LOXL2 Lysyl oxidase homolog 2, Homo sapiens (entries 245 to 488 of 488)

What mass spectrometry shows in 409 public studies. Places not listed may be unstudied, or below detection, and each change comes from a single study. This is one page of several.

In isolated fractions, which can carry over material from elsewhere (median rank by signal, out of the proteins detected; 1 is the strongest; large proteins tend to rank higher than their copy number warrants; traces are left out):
- HUVEC, culture medium | rank 84 of 3100 (1 study)
- bone marrow mesenchymal stem cells, culture medium | rank 45 of 870 (1 study)
- U251 cells, culture medium | rank 22 of 200 (1 study)
- HBEC34-KT cells, culture medium | rank 130 of 5000 (1 study)
- mesenchymal stem cells, culture medium | rank 60 of 950 (1 study)
- endothelial cells, extracellular vesicles | rank 66 of 1100 (1 study)
- pancreatic stellate cells, culture medium | rank 94 of 2100 (1 study)
- ASC52telo cells, extracellular vesicles | rank 130 of 3700 (1 study)
- cancer-associated fibroblasts, culture medium | rank 100 of 2300 (2 studies, 93 to 110)
- glioma cells, extracellular vesicles | rank 67 of 980 (1 study)
- endometrial stromal cells, culture medium | rank 53 of 620 (1 study)
- brain microvascular endothelial cells, extracellular vesicles | rank 84 of 1500 (3 studies, 68 to 320)
- HS-5 cells, culture medium | rank 96 of 1900 (1 study)
- H2228 cells, culture medium | rank 84 of 1300 (1 study)
- H1975 cells, culture medium | rank 70 of 920 (2 studies, 20 to 120)
- stem cells from human exfoliated deciduous teeth, culture medium | rank 110 of 2100 (1 study)
- MDA-MB-468 cells, culture medium | rank 140 of 2400 (1 study)
- BT-549 cells, extracellular vesicles | rank 30 of 110 (1 study)
- lung cancer cell lines, culture medium | rank 190 of 4100 (1 study)
- AC16 cells, extracellular vesicles | rank 150 of 2000 (1 study)
- RPE-1 cells, culture medium | rank 68 of 410 (1 study)
- SUIT-2 cells, culture medium | rank 150 of 1900 (1 study)
- cardiac progenitor cells, extracellular vesicles | rank 110 of 1100 (1 study)
- PANC-1 cells, culture medium | rank 140 of 1600 (3 studies, 60 to 220)
- medulloblastoma cell lines, extracellular vesicles | rank 47 of 180 (1 study)
- pancreatic cancer cell lines, culture medium | rank 230 of 4100 (1 study)
- HBEC3-KT cells, culture medium | rank 75 of 460 (1 study)
- fibroblasts, culture medium | rank 80 of 510 (2 studies, 67 to 92)
- adipocytes, culture medium | rank 140 of 1600 (1 study)
- HNSCC cell lines, culture medium | rank 200 of 3000 (1 study)
- engineered vascular tissue, ECM-enriched extract (guanidine) | rank 340 of 7800 (1 study)
- cancer-associated myofibroblasts, culture medium | rank 120 of 1000 (1 study)
- breast fibroblasts, extracellular vesicles | rank 130 of 1100 (1 study)
- bone marrow mesenchymal stromal cells, culture medium | rank 180 of 1900 (1 study)
- lung fibroblasts, extracellular matrix | rank 120 of 850 (1 study)
- skin fibroblasts, extracellular vesicles | rank 99 of 520 (1 study)
- HCT116 cells, extracellular vesicles | rank 190 of 1800 (1 study)
- MDA-MB-231 cells, extracellular vesicles | rank 190 of 1800 (5 studies, 32 to 310)
- adipose-derived mesenchymal stromal cells, culture medium | rank 130 of 880 (3 studies, 120 to 150)
- MRC-5 cells, extracellular vesicles | rank 130 of 860 (2 studies, 89 to 180)
- HCC4006 cells, culture medium | rank 130 of 850 (1 study)
- dental pulp stem cells, culture medium | rank 220 of 2300 (1 study)
- glioblastoma cells, culture medium | rank 230 of 2400 (1 study)
- iPSC-derived cardiomyocytes, culture medium | rank 190 of 1500 (1 study)
- adipose-derived mesenchymal stem cells, culture medium | rank 81 of 270 (1 study)
- LN-308 cells, culture medium | rank 160 of 1100 (1 study)
- HUVEC, extracellular matrix deposit | rank 210 of 1700 (1 study)
- myotubes, culture medium | rank 280 of 2500 (1 study)
- 16HBE14o- cells, microvesicles | rank 340 of 3800 (1 study)
- HCT116 cells, culture medium | rank 280 of 2400 (2 studies, 240 to 310)
- iPSC-derived astrocytes, culture medium | rank 320 of 3100 (1 study)
- SK-OV-3 cells, extracellular vesicles | rank 200 of 1200 (1 study)
- mesenchymal stromal cells, extracellular vesicles | rank 280 of 2200 (1 study)
- Man-13 embryonic stem cells, culture medium | rank 290 of 2300 (1 study)
- blood vessel organoids, secretome | rank 140 of 510 (1 study)
- trophectoderm stem cells, cell surface | rank 200 of 1000 (1 study)
- 3D bone model, culture medium | rank 300 of 2300 (1 study)
- HCC4011 cells, culture medium | rank 190 of 850 (1 study)
- bronchial epithelial cells, mucus | rank 430 of 4000 (1 study)
- vascular smooth muscle cells, extracellular vesicles | rank 330 of 2300 (2 studies, 130 to 540)
- nasal epithelial cells, mucus | rank 450 of 4000 (1 study)
- colorectal cancer cell lines, culture medium | rank 470 of 4100 (1 study)
- HEK293 cells, culture medium | rank 350 of 1900 (2 studies, 330 to 360)
- H3255 cells, culture medium | rank 230 of 840 (1 study)
- IMR-90 cells, insoluble fraction | rank 700 of 7300 (1 study)
- fibroblasts, nucleus | rank 710 of 6600 (1 study)
- fibroblasts, nucleus (Homo sapiens with Murine respirovirus) | rank 730 of 6600 (1 study)
- fibroblasts, organelles | rank 730 of 6700 (1 study)
- SW480 cells, culture medium | rank 540 of 3700 (2 studies, 360 to 720)
- fibroblasts, organelles (Homo sapiens with Murine respirovirus) | rank 740 of 6700 (1 study)
- HEK293T cells, extracellular vesicles | rank 600 of 4200 (1 study)
- HEK293T cells, culture medium | rank 370 of 1600 (1 study)
- HF-TERT fibroblasts, cell surface (Homo sapiens with human cytomegalovirus) | rank 390 of 1700 (1 study)
- 16HBE14o- cells, microvesicles (Homo sapiens with Mycobacteroides abscessus) | rank 680 of 4500 (1 study)
- breast cancer cell lines, culture medium | rank 400 of 1500 (1 study)
- brain microvascular endothelial cells, culture medium | rank 460 of 1700 (1 study)
- induced pluripotent stem cells, culture medium | rank 440 of 1600 (1 study)
- pancreatic stellate cells, cell surface | rank 480 of 1800 (1 study)
- iPSC-derived astrocytes, extracellular vesicles | rank 700 of 3600 (1 study)
- SW480 cells, extracellular vesicles | rank 580 of 2000 (1 study)
- engineered vascular tissue, soluble extract | rank 1200 of 8100 (1 study)
- NCI-H358 cells in decellularized lung scaffold, extracellular matrix extract (Homo sapiens with Rattus norvegicus) | rank 770 of 3000 (1 study)
- iPSC-derived astrocytes, extracellular vesicles (Homo sapiens with JC polyomavirus) | rank 930 of 3600 (1 study)
- IMR-90 cells, soluble fraction | rank 1300 of 7100 (1 study)
- glioblastoma cells, mitochondria-associated membranes | rank 1400 of 7500 (1 study)

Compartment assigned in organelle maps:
- endoplasmic reticulum | MRC-5 cells, fibroblasts
- nucleus | NCI-H1568 cells, NCI-H1975 cells, NCI-H727 cells

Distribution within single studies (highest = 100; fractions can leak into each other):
- pleura cancer cell lines 100, central nervous system cancer cell lines 80, thyroid cancer cells 75, kidney cancer cell lines 50, down to haematopoietic and lymphoid cancer cell lines 5
- BT-549 cells 100, HCC1569 cells 16, HCC1187 cells 15, HCC1937 cells 11, down to LCC2 cells 6
- BT-549 cells 100, MDA-MB-231 cells 23, HCC1937 cells 15, MDA-MB-468 cells 13, down to MDA-MB-453 cells 11
- hepatic stellate cells 100, liver sinusoidal endothelial cells 22
- foreskin fibroblasts 100, embryoid bodies 16, induced pluripotent stem cells 11
- foreskin fibroblasts 100, embryoid bodies 56, embryonic stem cells 34
- foreskin fibroblasts 100, embryoid bodies 40, embryonic stem cells 27
- A-498 cells 100, ECRF24 cells 81, ACHN cells 48, Caki-2 cells 35, down to Caki-1 cells 27
- RPMI-7951 cells 100, SK-MEL-3 cells 62, G-361 cells 9, SH-4 cells 5, down to SK-MEL-1 cells 2
- TT cells 100, KYSE-270 cells 21, SU.86.86 cells 12, COR-L24 cells 1
- HUVEC 100, iPSC-derived endothelial cells 97, induced pluripotent stem cells 16
- fractions of trophectoderm stem cells: extracellular vesicles 100, whole 11
- RPE1 cells 100, U2OS cells 21, HCT116 cells 7, HEK293T cells 5
- SK-MEL-147 cells 100, NCI-H1975 cells 84, BLM cells 72, NCI-H2030 cells 37, down to SK-MEL-2 cells 7
- cancer-associated fibroblasts culture medium 100, lung cancer cell lines culture medium 46, pancreatic cancer cell lines culture medium 29, colorectal cancer cell lines culture medium 27
- GAMG cells 100, A549 cells 12, Jurkat cells 1, LNCaP cells 1, down to HEK293 cells 1
- HLE cells 100, PH5CH-LTm cells 94, HLF cells 92, PH5CM-LTb1 cells 84, down to HuH-1 cells 1
- NCI-H1975 cells culture medium 100, NCI-H1437 cells culture medium 35, NCI-H23 cells culture medium 12
- GIN28 cells 100, GIN8 cells 54, astrocytes 24, GIN31 cells 15
- GIN28 cells membranes 100, GIN8 cells membranes 60, astrocytes membranes 20, GIN31 cells membranes 19
- BT-549 cells 100, MDA-MB-231 cells 10, MCF10A cells 3
- fractions of HEK293T cells: REEP5-positive ER membrane vesicles 100, microsomes 17, whole 8
- fractions of MDA-MB-231 cells: large extracellular vesicles 100, small extracellular vesicles 88, motile vesicles 14, blebbisomes 5

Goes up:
- 6 Gy irradiation (48 h) vs untreated, in PBRM1 knockout cells [human 1BR3-hTERT immortalized fibroblasts]: 2× (n=2)
- IFN-beta deltaS13 10x vs mock [human A549 lung epithelial cells carrying an ISG15-promoter Renilla reporter (AIR cells)]: 2.1× (n=3)
- doxycycline-induced EWSR1-FLI1 knockdown vs untreated [human A673 Ewing sarcoma cells with doxycycline-inducible EWSR1-FLI1 shRNA]: 1.7× (n=3)
- osteogenic induction for 14 days vs growth medium (day 0), mock control cells [human ASC/TERT1 adipose-derived mesenchymal stem cells carrying an empty vector]: 3.1× (n=3)
- active MSC-EV preparations vs platelet lysate EV control [extracellular vesicles from conditioned medium of human bone marrow mesenchymal stromal cells vs extracellular vesicles prepared from unconditioned platelet lysate-supplemented culture medium]: 56× (n=3)
- BT-549 triple-negative breast cancer cells vs non-tumorigenic MCF-10A cells [human BT-549 breast cancer cells vs human MCF-10A breast epithelial cells]: 31× (n=9)
- 1% O2 for 24 h then 24 h normoxia vs healthy normoxia [choroid plexus organoids grown from a human stem cell line]: 4.3× (n=9)
- embryoid bodies vs iPSCs [embryoid bodies differentiated from human hi12 iPSCs vs human hi12 induced pluripotent stem cells]: 1.3× (n=3)
- embryoid body differentiation vs undifferentiated stem cells [embryoid bodies differentiated from human H9 embryonic stem cells vs human H9 embryonic stem cells]: 1.6× (n=3)
- embryoid body differentiation vs undifferentiated stem cells [embryoid bodies differentiated from human HS980 embryonic stem cells vs human HS980 embryonic stem cells]: 1.5× (n=3)
- 10 uM niclosamide vs DMSO [human foreskin fibroblasts (HFF)]: 3.3× (n=3, technical repeats)
- HSV-1 infection 48 h vs 0 h [human gingival fibroblasts cultured in vitro]: 1.6× (n=3)
- differentiated glioma cells vs glioma stem-like cells [conditioned medium of patient-derived human glioblastoma cell lines MGG4, MGG6 and MGG8]: 10× (n=3)
- TSPAN2 overexpression vs CD63 overexpression [extracellular vesicles from human HEK-293T cells]: 1.5× (n=3)
- simvastatin (25 µM, 48 h) vs vehicle control [human HepG2 cells]: 3× (n=3, technical repeats)
- MG132 (from 2 h after infection) vs no MG132, in vaccinia virus infection at 12 h [human HFFF-TERT fibroblasts]: 1.4× (n=3)
- miR-940 overexpression vs control pre-miR transfection [human HT-1080 fibrosarcoma cells]: 1.8× (n=4)
- ionizing radiation-induced senescence vs proliferating cells [human hTERT RPE-1 retinal pigment epithelial cells]: 2.3× (n=4)
- day 2 vs day 0 of neuronal differentiation [H9 human embryonic stem cells differentiating into induced neurons by NGN2 induction]: 1.9× (n=2)
- day 4 vs day 0 of neuronal differentiation [H9 human embryonic stem cells differentiating into induced neurons by NGN2 induction]: 1.4× (n=2)
- FAM134A/B/C triple knockout vs wild type [day-12 induced neurons derived from human H9 embryonic stem cells]: 1.4× (n=3)
- FAM134A/B/C and TEX264 quadruple knockout vs wild type [day-12 induced neurons derived from human H9 embryonic stem cells]: 1.6× (n=3); this study has 2 more such comparisons
- pro-fibrotic conditions (no bFGF, higher seeding density) vs control (bFGF) [decellularized extracellular matrix deposited by iPSC-derived cardiac fibroblasts]: 2.9× (n=3)
- day 60 vs day 5 of maturation, cTnC D65A mutant [human iPSC-derived cardiomyocytes]: 9.7× (n=3)
- iPSC-derived endothelial cells (day 21) vs undifferentiated iPSCs [human iPSC-derived endothelial cells vs human induced pluripotent stem cells]: 6.3× (n=3)
- day 3 of neuronal differentiation vs undifferentiated iPSCs [human KOLF2.1J iPSCs differentiated into neurons in culture]: 1.7× (n=5)
- pitavastatin (24 h) vs DMSO, in BRAF-inhibitor resistant cells [human K029A melanoma cells]: 1.6× (n=3)
- chronic BRAF-inhibitor resistant vs parental, both DMSO-treated [human K029A melanoma cells]: 10× (n=3)
- day 34 vs day 22 of differentiation [kidney organoids differentiated from human induced pluripotent stem cells]: 3.3× (n=3)
- TNF (24 h) vs untreated [cultured human lung microvascular endothelial cells]: 1.6× (n=3)
- co-culture with MDA-MB-231 cells (24 h, Transwell) vs culture alone [human MCF7 breast cancer cells]: 1.4× (n=3)
- palbociclib (7 days) vs DMSO, in serum-containing medium [human MDA-MB-231 breast cancer cells]: 1.7× (n=2)
- MDA-MB-231 triple-negative breast cancer cells vs non-tumorigenic MCF-10A cells [human MDA-MB-231 breast cancer cells vs human MCF-10A breast epithelial cells]: 3× (n=9)
- RMC-7977 (168 h) vs DMSO [human PANC-1 pancreatic cancer cells]: 1.5× (n=3)
- sotorasib (5 days) vs DMSO [human pancreatic ductal adenocarcinoma cells]: 1.8× (n=3)
- PC3 prostate cancer cells vs benign RWPE-1 cells, both in MEM [human PC3 prostate cancer cells vs human RWPE-1 benign prostate epithelial cells]: quantified only in PC3 (n=3)
- JNJ-64619178 plus indisulam (96 h) vs DMSO [human PSN1 pancreatic cancer cells]: 1.6× (n=8)
- 48 h after enzymatic dissociation vs undissociated monolayer [human induced pluripotent stem cell-derived retinal pigment epithelium monolayers]: 1.3× (n=3)
- palbociclib alone (enlarged) vs palbociclib plus Torin1 for 6 days [human RPE1 cells arrested in G1 with palbociclib]: 1.5× (n=3)
- 3D culture vs 2D culture [human SK-HEP-1 hepatocellular carcinoma cells]: 5.8× (n=4)
- 500 nM decitabine vs untreated [human SKOV3-IP1 ovarian cancer cells]: 1.5× (n=3)
- 2% DMSO vs N2B27 medium without DMSO [human naive pluripotent stem cells differentiated in 2D culture toward trophectoderm]: 1.7×
- 10 µM ALGERNON (72 h) vs untreated [human U251 glioblastoma cells]: 1.9× (n=3)
- TBXT-inhibiting DARPin D4 vs control DARPin E3_5, both with non-targeting sgRNA [human UM-Chor1 chordoma cells expressing Cas9]: 2.6× (n=3)
- TBXT-inhibiting DARPin D4 vs control DARPin E3_5, both with IGFBP3 knockout [human UM-Chor1 chordoma cells expressing Cas9]: 3.2× (n=3)

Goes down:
- vemurafenib (24 h) vs untreated [human A375 melanoma cells]: 2.2× (n=3)
- bleomycin (60 ug/mL, 72 h) vs DMSO control [human A549 lung adenocarcinoma cells]: 1.7× (n=5)
- A. baumannii outer membrane vesicles (100 μg/ml, 3 h) vs PBS [human A549 lung epithelial cells]: 1.6× (n=5)
- influenza A virus infection (18 h) vs mock [human A549 cells]: 1.9× (n=3)
- tubercidin vs DMSO, SARS-CoV-2 infected [human A549-ACE2 cells]: 1.7× (n=4)
- about 26 weeks vs about 20 weeks of gestation [albumin-depleted amniotic fluid from pregnant women]: 1.6× (n=7)
- about 31-33 weeks vs about 20 weeks of gestation [albumin-depleted amniotic fluid from pregnant women]: 1.7× (n=7)
- HIV-1 and SARS-CoV-2 co-infection vs mock [primary human brain astrocytes cultured from healthy cortical tissue]: 1.4× (n=3)
- DZNep vs vehicle, SARS-CoV-2 infected [primary normal human bronchial epithelial cells (NHBE) grown in culture]: 2.1× (n=6)
- alpha variant SARS-CoV-2 (3 days) vs not infected [human Calu-3 lung adenocarcinoma cells]: 1.3× (n=3)
- STBD1 siRNA knockdown vs control siRNA [human clear cell renal cell carcinoma (ccRCC) cell line cells]: 2× (n=3)
- cortical organoids (IDMA medium) vs undifferentiated iPSCs [10-week cortical organoids differentiated from human induced pluripotent stem cells vs human induced pluripotent stem cells (UCLiOO017-A-1 line)]: quantified only in iPSC (n=3)
- Torin plus CK2 inhibitor vs Torin alone [cultured human cells (FamC set)]: 1.3× (n=4)
- Torin plus ATR inhibitor vs Torin alone [cultured human cells (FamC set)]: 1.3× (n=4)
- conversion into adipocyte-like cells vs non-converted fibroblasts [normal human dermal fibroblasts cultured in vitro]: 4.1× (n=6)
- 14 days of differentiation (PBS) vs undifferentiated [human neural stem cells differentiated in culture for 14 days vs human neural stem cells in culture]: 5.9× (n=3)
- HSV-1 RF (3 h) vs mock [cytoplasmic fraction of primary human foreskin fibroblasts]: 2.1× (n=3)
- BRG1 knockout after 8 months vs early time point [human HCT116 colorectal cancer cells]: 1.4× (n=2)
- follistatin vs untreated [human embryonic stem cell-derived skeletal muscle myotubes (GENEA016 line) differentiated in culture]: 1.8× (n=3)
- HCMV infection (48 h) vs mock, in ZAP knockout cells [human HFF-1 foreskin fibroblasts]: 1.6× (n=4)
- HCMV infection (72 h) vs mock, in ZAP knockout cells [human HFF-1 foreskin fibroblasts]: 1.6× (n=4)
- monkeypox virus infection (12 h) vs mock infection (12 h) [human HFF-1 foreskin fibroblast cells]: 1.8× (n=5)
- monkeypox virus infection (24 h) vs mock infection (24 h) [human HFF-1 foreskin fibroblast cells]: 4× (n=5)
- vaccinia virus 12 h vs 18 h mock [human HFFF-TERT fibroblasts]: 1.5× (n=3)
- vaccinia virus 18 h vs 18 h mock [human HFFF-TERT fibroblasts]: 1.6× (n=3)
- vaccinia virus infection (18 h) vs mock [human HFFF-TERT fibroblasts, cell-surface glycoprotein enrichment]: 1.6× (n=2)
- MVA infection (4 h) vs mock-infected [human HFFF-TERT telomerase-immortalised foreskin fibroblasts]: 1.5× (n=2)
- MVA infection (8 h) vs mock-infected [human HFFF-TERT telomerase-immortalised foreskin fibroblasts]: 1.8× (n=2)
- MVA infection (12 h) vs mock-infected [human HFFF-TERT telomerase-immortalised foreskin fibroblasts]: 1.8× (n=2)
- MVA infection (18 h) vs mock-infected [human HFFF-TERT telomerase-immortalised foreskin fibroblasts]: 1.7× (n=2)
- MVA infection with cytosine arabinoside (18 h) vs mock-infected [human HFFF-TERT telomerase-immortalised foreskin fibroblasts]: 1.6× (n=2)
- narciclasine (24 h) vs DMSO [human HMC3 microglial cells]: 4.2× (n=3)
- Torin2 (24 h) vs DMSO [human HMC3 microglial cells]: 2.4× (n=3)
- DMAG-17 (3 days) vs untreated [proliferative early-passage human IMR90 lung fibroblasts]: 2.8× (n=3)
- hydrogen peroxide (2 h, lysed 24 h later) vs untreated [proliferative early-passage human IMR90 lung fibroblasts]: 1.5× (n=3)
- induced hepatocytes vs iPSCs, both control [induced hepatocytes differentiated from human iPSCs in culture vs human induced pluripotent stem cells]: 2.2× (n=5)
- Ngn2-induced neurons (18 days) vs hiPSCs [human hiPSC-derived Ngn2-induced neurons vs human hiPSCs]: 3.1× (n=2)
- day 12 vs day 0 of neuronal differentiation [H9 human embryonic stem cells differentiating into induced neurons by NGN2 induction]: 1.8× (n=2)
- day 7 of neuronal induction vs undifferentiated iPSCs [human iPSC-derived cells carrying doxycycline-inducible NGN2, cultured feeder-free]: 3.1× (n=3)
- iPSC 201B7 vs parental dermal fibroblasts [human induced pluripotent stem cells 201B7 vs human dermal fibroblasts HDF1388 in culture]: 5.3× (n=3)
- day 7 of neuronal differentiation vs undifferentiated iPSCs [human KOLF2.1J iPSCs differentiated into neurons in culture]: 2.1× (n=5)
- day 10 of neuronal differentiation vs undifferentiated iPSCs [human KOLF2.1J iPSCs differentiated into neurons in culture]: 5× (n=5)
- day 14 of neuronal differentiation vs undifferentiated iPSCs [human KOLF2.1J iPSCs differentiated into neurons in culture]: 9.8× (n=5)
- day 4 of differentiation vs day 0 iPSCs [human Ff-I01 iPSCs differentiated into hepatocyte-like cells in 2D culture]: 1.6× (n=2)
- day 9 of differentiation vs day 0 iPSCs [human Ff-I01 iPSCs differentiated into hepatocyte-like cells in 2D culture]: 1.5× (n=3)
- day 11 of differentiation vs day 0 iPSCs [human Ff-I01 iPSCs differentiated into hepatocyte-like cells in 2D culture]: 2.5× (n=3)
- day 13 of differentiation vs day 0 iPSCs [human Ff-I01 iPSCs differentiated into hepatocyte-like cells in 2D culture]: 4× (n=3); this study has 2 more such comparisons
- TGF-β1 (96 h) vs untreated [culture medium of human kidney PDGFRβ+ mesenchymal cells]: 1.4× (n=3)
- differentiation day 1 (24 h) vs proliferating myoblasts (day -1) [immortalized human KM155C25 skeletal muscle satellite cells]: 1.3× (n=3)
- CASP3 shRNA vs scrambled shRNA, 3 days after transduction [human MDA-MB-231 breast cancer cells]: 1.6× (n=2)
- Melbourne Medium vs conventional DMEM, both in 2D culture [human MDA-MB-231 breast cancer cells]: 2.5× (n=4)
- TR-57 (150 nM, 48 h) vs DMSO vehicle [human MDA-MB-231 triple-negative breast cancer cells]: 2.2× (n=11)
- day 2 vs day 0 of adipogenic induction, no inhibitor [human mesenchymal stem cells during induced adipogenic differentiation]: 2.1× (n=3)
- IFN-γ (24 h) vs no IFN-γ, both with negative control siRNA [human NCI-H1944 lung adenocarcinoma cells]: 1.4× (n=3)
- IFN-γ (48 h) vs no IFN-γ, both with negative control siRNA [human NCI-H1944 lung adenocarcinoma cells]: 1.4× (n=3)
- SHP099 vs DMSO [conditioned medium of human pancreatic stellate cells]: 1.9× (n=3)
- 5 uM brequinar (24 h) vs DMSO [human PaTu-8988T pancreatic cancer cells]: 1.5× (n=3)
- compound T (48 h) vs DMSO [human PC3 cells]: 1.7× (n=3)
- 10 µM TBBPS vs DMSO (8 days) [in vitro differentiated human SGBS adipocytes]: 1.5× (n=4)
- differentiation for 10 days vs undifferentiated, wild type [human SH-SY5Y neuroblastoma cells]: 2.9× (n=3)
- MZ1-resistant vs parental [human SUM159 breast cancer cells]: 2.2× (n=4)
- laminar shear stress vs static [human umbilical vein endothelial cells (HUVEC) cultured under flow or static conditions]: 2.1× (n=4)
- laminar vs oscillatory shear stress [human umbilical vein endothelial cells (HUVEC) cultured under flow or static conditions]: 1.6× (n=4)

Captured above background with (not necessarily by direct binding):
- AHA-labeled newly synthesized protein enrichment vs methionine-only negative control, both untreated [newly synthesized proteins enriched by click chemistry from culture medium of human A375 melanoma cells]: 5.6× (n=4)
- HA-calnexin pull-down vs HA tag alone, mock-infected [anti-HA pull-downs from human A549 cells constitutively expressing HA-tagged proteins]: 15000× (n=4)
- p62 pull-down vs IgG control, untreated cells [anti-p62 immunoprecipitates from human A549 cells vs IgG control immunoprecipitates from human A549 cells]: quantified only in p62 IP untreated (n=4)
- TMEM192-HA Lyso-IP of wild type cells vs cells without HA tag [anti-HA Lyso-IP from human ARPE19 cells]: 2.4× (n=4)
- PSMB4-tagged pull-down vs untagged wild-type control, not crosslinked [streptavidin pull-downs from human HCT116 cells]: 2.1× (n=3)
- FLAG-TAZ S89A pull-down vs GFP control pull-down [anti-FLAG pull-downs from human umbilical vein endothelial cells (HUVECs) transduced with adenovirus]: 2× (n=3)
- FLAG-YAP S127A pull-down vs GFP control pull-down [anti-FLAG pull-downs from human umbilical vein endothelial cells (HUVECs) transduced with adenovirus]: 2.1× (n=3)
- HILPDA-TurboID pull-down vs NES-TurboID pull-down [streptavidin pull-downs from human RCC4 clear cell renal carcinoma cells expressing TurboID fusions]: 3.1× (n=2)

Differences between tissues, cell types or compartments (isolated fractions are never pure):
- amniotic mesenchymal stem cell medium vs amniotic epithelial cell medium [Homo sapiens culture medium]: 230× higher (n=3)
- CAF secretome vs colorectal cancer cell secretome [Homo sapiens culture medium]: 3× higher (n=9)
- P1 subpopulation vs unfractionated bulk sEVs [Homo sapiens cardiac progenitor cells extracellular vesicles]: 9.5× lower (n=4)
- P1 vs P2 subpopulation [small extracellular vesicles from human cardiac progenitor cell cultures, SEC-separated]: 11× lower (n=4)
- fibroblasts vs iPSCs [Homo sapiens]: 9× higher (n=3)
- foreskin fibroblasts vs H9 embryonic stem cells [Homo sapiens]: 2.9× higher (n=3)
- foreskin fibroblasts vs HS980 embryonic stem cells [Homo sapiens]: 3.8× higher (n=3)
- nuclear vs cytoplasmic fraction, mock-infected [Homo sapiens foreskin fibroblasts]: 1.5× lower (n=3)
- immortalized HCMEC/D3 cells vs primary HBMVEC [Homo sapiens]: 5× lower (n=3)
- hepatic stellate cells vs hepatocytes [Homo sapiens]: quantified only in Stellate cells (n=3)
- HepG2 cells vs PH5CH hepatocytes [Homo sapiens]: 4.4× lower (n=3)
- HLE cells vs PH5CH hepatocytes [Homo sapiens]: 1.7× higher (n=3)
- HUVECs vs iPSCs [Homo sapiens]: 6.3× higher (n=3)
- MoVes vs small EVs [extracellular vesicles from human MDA-MB-231 breast cancer cells]: 6.3× lower (n=3)
- extracellular vesicle fraction vs soluble factor fraction [serum-free conditioned medium of human MRC5 lung fibroblasts]: 5.2× lower (n=5)
- stroma vs tumor epithelium [Homo sapiens]: 4.7× higher (n=15)
- subacromial bursa vs supraspinatus tendon [Homo sapiens]: 2.2× lower (n=7)
- extracellular vesicles vs whole cell lysate [Homo sapiens trophectoderm stem cells]: 8.3× higher (n=6)